Title: Golgin84, Golgin-84 in Drosophila melanogaster

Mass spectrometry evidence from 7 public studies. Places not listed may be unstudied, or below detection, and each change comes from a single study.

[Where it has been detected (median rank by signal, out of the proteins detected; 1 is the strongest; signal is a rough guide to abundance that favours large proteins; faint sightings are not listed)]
  male accessory gland | no. 770 of 1500 (1 study)
  S2R+ cells | no. 2500 of 4200 (1 study)
  testis | no. 2800 of 5700 (1 study)
  prepupa | no. 4400 of 6900 (1 study)

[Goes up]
  dissected guts of adult female Drosophila melanogaster | P. entomophila infection (16 h) vs uninfected | 1.8× (n=5)

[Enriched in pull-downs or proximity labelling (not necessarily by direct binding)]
  streptavidin pull-downs of biotinylated proteins from flies with pan-neuronal expression of TurboID-Rab2 | active TurboID-Rab2 Q65L vs inactive TurboID-Rab2 S20N | 9.6× (n=4)
  anti-GFP pull-downs from ovaries of transgenic Drosophila melanogaster flies | Hrp48-GFP pull-down vs GFP alone | quantified only in Hrp48 (n=3)